Proteins captured by a PTBP1 decoy RNA oligonucleotide versus a scrambled RNA from human HEK293 nuclear extract

Decoy oligonucleotides are short RNAs made of repeats of a splicing factor's binding motif, designed to soak up that factor and block its activity on its pre-mRNA targets. Here a biotinylated decoy carrying four repeats of CUCUCU, the motif recognised by the splicing regulator PTBP1, was used as bait to pull down proteins from HEK293 nuclear extract, and compared with a biotinylated scrambled RNA of similar length. PTBP1 represses many alternative exons and is raised in several cancers.

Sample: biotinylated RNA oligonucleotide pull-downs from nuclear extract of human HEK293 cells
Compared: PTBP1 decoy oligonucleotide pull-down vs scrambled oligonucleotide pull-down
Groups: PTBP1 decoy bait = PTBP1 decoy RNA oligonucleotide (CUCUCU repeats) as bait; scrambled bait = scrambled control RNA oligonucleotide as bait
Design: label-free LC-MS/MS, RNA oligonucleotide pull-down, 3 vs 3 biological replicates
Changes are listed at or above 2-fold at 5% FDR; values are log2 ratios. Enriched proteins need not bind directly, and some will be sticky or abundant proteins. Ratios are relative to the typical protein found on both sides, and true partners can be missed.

Of 1955 proteins compared, 88 were enriched.

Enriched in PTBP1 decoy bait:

| gene | accession | protein name | log2 ratio | same direction in | q |
| --- | --- | --- | --- | --- | --- |
| PTBP1 | P26599 | Polypyrimidine tract-binding protein 1 | +4.8 | 3/3 | 2e-07 |
| SREK1 | Q8WXA9 | Splicing regulatory glutamine/lysine-rich protein 1 | +4.1 | 3/3 | 8e-07 |
| PUF60 | Q9UHX1 | Poly(U)-binding-splicing factor PUF60 | +3.8 | 3/3 | 9e-07 |
| PTBP3 | O95758 | Polypyrimidine tract-binding protein 3 | +3.5 | 3/3 | 1e-05 |
| MRPS18B | Q9Y676 | Small ribosomal subunit protein mS40 | +3.5 | 3/3 | 7e-05 |
| MRPS33 | Q9Y291 | Small ribosomal subunit protein mS33 | +3.4 | 3/3 | 5e-06 |
| KRR1 | Q13601 | KRR1 small subunit processome component homolog | +3.2 | 3/3 | 2e-05 |
| DAP3 | P51398 | Small ribosomal subunit protein mS29 | +3.1 | 3/3 | 4e-06 |
| MRPS14 | O60783 | Small ribosomal subunit protein uS14m | +3.1 | 3/3 | 7e-05 |
| ZCCHC8 | Q6NZY4 | Zinc finger CCHC domain-containing protein 8 | +3.0 | 3/3 | 2e-05 |
| MRPS23 | Q9Y3D9 | Small ribosomal subunit protein mS23 | +3.0 | 3/3 | 2e-06 |
| MRPS22 | P82650 | Small ribosomal subunit protein mS22 | +2.9 | 3/3 | 1e-05 |
| RBM7 | Q9Y580 | RNA-binding protein 7 | +2.9 | 3/3 | 6e-05 |
| RPS12 | P25398 | Small ribosomal subunit protein eS12 | +2.9 | 3/3 | 9e-07 |
| MRPS10 | P82664 | Small ribosomal subunit protein uS10m | +2.7 | 3/3 | 9e-06 |
| MRPS9 | P82933 | Small ribosomal subunit protein uS9m | +2.7 | 3/3 | 5e-06 |
| MRPS5 | P82675 | Small ribosomal subunit protein uS5m | +2.7 | 3/3 | 0.0003 |
| RBM45 | Q8IUH3 | RNA-binding protein 45 | +2.6 | 3/3 | 7e-05 |
| IGF2BP2 | Q9Y6M1 | Insulin-like growth factor 2 mRNA-binding protein 2 | +2.6 | 3/3 | 2e-05 |
| MRPS17 | Q9Y2R5 | Small ribosomal subunit protein uS17m | +2.5 | 3/3 | 1e-05 |
| MRPS7 | Q9Y2R9 | Small ribosomal subunit protein uS7m | +2.5 | 3/3 | 2e-05 |
| RADX | Q6NSI4 | RPA-related protein RADX | +2.5 | 3/3 | 0.0002 |
| RPL35 | P42766 | Large ribosomal subunit protein uL29 | +2.5 | 2/2 | 0.02 |
| SRSF11 | Q05519 | Serine/arginine-rich splicing factor 11 | +2.5 | 3/3 | 3e-05 |
| ERAL1 | O75616 | GTPase Era, mitochondrial | +2.4 | 3/3 | 3e-05 |
| MRPS27 | Q92552 | Small ribosomal subunit protein mS27 | +2.3 | 3/3 | 1e-05 |
| KRI1 | Q8N9T8 | Protein KRI1 homolog | +2.3 | 3/3 | 2e-05 |
| RPS25 | P62851 | Small ribosomal subunit protein eS25 | +2.2 | 3/3 | 6e-05 |
| MRPS6 | P82932 | Small ribosomal subunit protein bS6m | +2.2 | 3/3 | 2e-05 |
| MRPS35 | P82673 | Small ribosomal subunit protein mS35 | +2.1 | 3/3 | 1e-05 |
| TIAL1 | Q01085 | Nucleolysin TIAR | +2.1 | 3/3 | 3e-05 |
| PTCD3 | Q96EY7 | Small ribosomal subunit protein mS39 | +2.1 | 3/3 | 8e-05 |
| RPS18 | P62269 | Small ribosomal subunit protein uS13 | +2.1 | 3/3 | 6e-06 |
| MRPS31 | Q92665 | Small ribosomal subunit protein mS31 | +2.0 | 3/3 | 2e-05 |
| MRPL50 | Q8N5N7 | Large ribosomal subunit protein mL50 | +2.0 | 3/3 | 0.002 |
| RPS16 | P62249 | Small ribosomal subunit protein uS9 | +2.0 | 3/3 | 7e-05 |
| MRPS2 | Q9Y399 | Small ribosomal subunit protein uS2m | +2.0 | 3/3 | 8e-05 |
| MRPS34 | P82930 | Small ribosomal subunit protein mS34 | +2.0 | 3/3 | 5e-05 |
| MTREX | P42285 | Exosome RNA helicase MTR4 | +2.0 | 3/3 | 2e-05 |
| MRPS25 | P82663 | Small ribosomal subunit protein mS25 | +1.9 | 3/3 | 7e-05 |
| RBM19 | Q9Y4C8 | Probable RNA-binding protein 19 | +1.9 | 3/3 | 0.0003 |
| RPS27A | P62979 | Ubiquitin-ribosomal protein eS31 fusion protein | +1.8 | 3/3 | 0.0003 |
| BYSL | Q13895 | Bystin | +1.8 | 3/3 | 8e-05 |
| IGF2BP3 | O00425 | Insulin-like growth factor 2 mRNA-binding protein 3 | +1.8 | 3/3 | 2e-05 |
| RRP12 | Q5JTH9 | RRP12-like protein | +1.5 | 3/3 | 0.0001 |
| U2AF2 | P26368 | Splicing factor U2AF 65 kDa subunit | +1.5 | 3/3 | 0.005 |
| MRPS26 | Q9BYN8 | Small ribosomal subunit protein mS26 | +1.5 | 3/3 | 0.006 |
| YBX1 | P67809 | Y-box-binding protein 1 | +1.5 | 3/3 | 0.01 |
| IGF2BP1 | Q9NZI8 | Insulin-like growth factor 2 mRNA-binding protein 1 | +1.5 | 3/3 | 0.0003 |
| NOC4L | Q9BVI4 | Nucleolar complex protein 4 homolog | +1.5 | 3/3 | 0.0006 |
| PTCD1 | O75127 | Pentatricopeptide repeat-containing protein 1, mitochondrial | +1.4 | 3/3 | 0.001 |
| RPS19 | P39019 | Small ribosomal subunit protein eS19 | +1.4 | 3/3 | 0.01 |
| MRPS21 | P82921 | Small ribosomal subunit protein bS21m | +1.4 | 3/3 | 0.007 |
| MRPL15 | Q9P015 | Large ribosomal subunit protein uL15m | +1.4 | 3/3 | 0.001 |
| HNRNPC | P07910 | Heterogeneous nuclear ribonucleoproteins C1/C2 | +1.4 | 3/3 | 0.001 |
| NOP14 | P78316 | Nucleolar protein 14 | +1.4 | 3/3 | 0.0003 |
| LIN28B | Q6ZN17 | Protein lin-28 homolog B | +1.3 | 3/3 | 0.0005 |
| TRIM25 | Q14258 | E3 ubiquitin/ISG15 ligase TRIM25 | +1.3 | 3/3 | 0.0002 |
| MOV10 | Q9HCE1 | Helicase MOV-10 | +1.3 | 3/3 | 0.002 |
| NOP56 | O00567 | Nucleolar protein 56 | +1.3 | 3/3 | 0.0003 |
| ALYREF | Q86V81 | THO complex subunit 4 | +1.2 | 3/3 | 0.0005 |
| HNRNPD | Q14103 | Heterogeneous nuclear ribonucleoprotein D0 | +1.2 | 3/3 | 0.0003 |
| SNAPIN | O95295 | SNARE-associated protein Snapin | +1.2 | 3/3 | 0.03 |
| RPL11 | P62913 | Large ribosomal subunit protein uL5 | +1.2 | 3/3 | 0.001 |
| RPS5 | P46782 | Small ribosomal subunit protein uS7 | +1.2 | 3/3 | 0.0006 |
| HNRNPDL | O14979 | Heterogeneous nuclear ribonucleoprotein D-like | +1.2 | 3/3 | 0.0003 |
| PABPC4 | Q13310 | Polyadenylate-binding protein 4 | +1.2 | 3/3 | 0.002 |
| MRPL4 | Q9BYD3 | Large ribosomal subunit protein uL4m | +1.2 | 3/3 | 0.0002 |
| MRPL44 | Q9H9J2 | Large ribosomal subunit protein mL44 | +1.2 | 3/3 | 0.0002 |
| PURA | Q00577 | Transcriptional activator protein Pur-alpha | +1.2 | 3/3 | 0.004 |
| DHX8 | Q14562 | ATP-dependent RNA helicase DHX8 | +1.2 | 3/3 | 0.01 |
| KHDRBS1 | Q07666 | KH domain-containing, RNA-binding, signal transduction-associated protein 1 | +1.2 | 3/3 | 0.0003 |
| SNU13 | P55769 | NHP2-like protein 1 | +1.2 | 3/3 | 0.01 |
| DDX39A | O00148 | ATP-dependent RNA helicase DDX39A | +1.2 | 3/3 | 0.0005 |
| RSL1D1 | O76021 | Ribosomal L1 domain-containing protein 1 | +1.2 | 3/3 | 0.0006 |
| MRPL19 | P49406 | Large ribosomal subunit protein bL19m | +1.1 | 3/3 | 0.05 |
| RPL31 | P62899 | Large ribosomal subunit protein eL31 | +1.1 | 3/3 | 0.002 |
| HNRNPA3 | P51991 | Heterogeneous nuclear ribonucleoprotein A3 | +1.1 | 3/3 | 0.01 |
| HNRNPA0 | Q13151 | Heterogeneous nuclear ribonucleoprotein A0 | +1.1 | 3/3 | 0.002 |
| RPS20 | P60866 | Small ribosomal subunit protein uS10 | +1.1 | 3/3 | 0.05 |
| HNRNPR | O43390 | Heterogeneous nuclear ribonucleoprotein R | +1.1 | 3/3 | 0.0008 |
| SYNCRIP | O60506 | Heterogeneous nuclear ribonucleoprotein Q | +1.1 | 3/3 | 0.0006 |
| SRBD1 | Q8N5C6 | S1 RNA-binding domain-containing protein 1 | +1.1 | 3/3 | 0.003 |
| DDX39B | Q13838 | Spliceosome RNA helicase DDX39B | +1.0 | 3/3 | 0.0003 |
| HNRNPAB | Q99729 | Heterogeneous nuclear ribonucleoprotein A/B | +1.0 | 3/3 | 0.003 |
| FUBP3 | Q96I24 | Far upstream element-binding protein 3 | +1.0 | 3/3 | 0.04 |
| MRPL49 | Q13405 | Large ribosomal subunit protein mL49 | +1.0 | 3/3 | 0.04 |
| TRA2B | P62995 | Transformer-2 protein homolog beta | +1.0 | 3/3 | 0.008 |

PTBP1 is the most enriched protein, joined by its paralog PTBP3 and by other splicing factors such as PUF60, which binds U-rich RNA, and SREK1. ZCCHC8, RBM7 and MTREX, which together form the nuclear exosome targeting complex, are also enriched. Many small subunit proteins of the mitochondrial ribosome rise as well, which points to mitochondrial material in the nuclear extract binding the pyrimidine-rich RNA rather than to nuclear partners of PTBP1.